**Chlorocebus sabaeus BCL2L1 (BCL2 like 1)**

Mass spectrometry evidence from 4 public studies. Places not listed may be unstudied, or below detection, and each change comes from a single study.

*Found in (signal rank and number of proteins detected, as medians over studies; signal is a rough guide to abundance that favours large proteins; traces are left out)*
COS-7 cells  #1500 of 7900 (1 study)
Vero E6 cells  #2500 of 5100 (2 studies, 2100 to 2900)
Vero E6 cells (Chlorocebus sabaeus with Severe acute respiratory syndrome coronavirus 2)  #2400 of 4400 (3 studies, 2100 to 3200)